4-Hydroxynonenal-glutathione

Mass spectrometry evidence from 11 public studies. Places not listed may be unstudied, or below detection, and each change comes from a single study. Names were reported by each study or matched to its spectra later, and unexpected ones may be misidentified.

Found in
skeletal muscle (Bos taurus) [2 studies]
right ventricle (Rattus norvegicus) [2 studies]
fallopian tube epithelial cells (Homo sapiens) [1 study]
ovarian cancer cells (Homo sapiens) [1 study]
lung (Mus musculus) [1 study]
spleen B cells (Mus musculus) [1 study]
heart (Mus musculus) [1 study]
colon mucosa (Mus musculus) [1 study]
gastrocnemius muscle (Mus musculus) [1 study]
hippocampus (Rattus norvegicus) [1 study]

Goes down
KPC tumor-bearing vs saline control, aged mice, in gastrocnemius muscle of aged (78-week-old) male mice: 2× (n=5)
KPC tumor-bearing vs saline control, young mice, in gastrocnemius muscle of young (8-week-old) male mice: 1.7× (n=5)
pasture-finished vs grain-finished, in cooked pectoralis profundus muscle of Black Angus cattle: 2.6× (n=18)